**Mus musculus Chst3 (Carbohydrate sulfotransferase 3) [O88199]**

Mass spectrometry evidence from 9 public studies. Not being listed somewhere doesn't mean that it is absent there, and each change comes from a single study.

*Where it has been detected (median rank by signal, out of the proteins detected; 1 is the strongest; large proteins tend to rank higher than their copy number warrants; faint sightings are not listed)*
* calvaria	rank 710 of 4600 (1 study)
* RAW264.7 cells (Mus musculus with Streptococcus suis)	rank 1000 of 2800 (1 study)
* cortex	rank 1900 of 6700 (1 study)
* spleen B cells	rank 3500 of 5900 (2 studies, 3400 to 3600)
* blood myeloid cells	rank 3600 of 6000 (1 study)
* lung	rank 4900 of 9700 (1 study)
* B cells	rank 4200 of 6800 (2 studies, 3900 to 4600)

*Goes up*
* 4 weeks vs 1 week of age, in spleen of C57BL/6J mice: 4.8x (n=10)

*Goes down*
* TLR9 ligand added vs none, in wild-type B cells stimulated with anti-IgM and anti-CD40, in splenic CD23+ B cells from mice, purified and stimulated in vitro: 2.1x (n=4)
* TLR9 ligand added vs none, in Rock1 knockout B cells stimulated with anti-IgM and anti-CD40, in splenic CD23+ B cells from mice, purified and stimulated in vitro: 1.9x (n=4)
* anti-IgM + anti-CD40 (40 h) vs naive, in B cells purified from lymph nodes of adult C57BL/6 mice: 1.9x (n=3)
* anti-IgM + anti-CD40 + IL-4 (40 h) vs naive, in B cells purified from lymph nodes of adult C57BL/6 mice: 1.8x (n=3)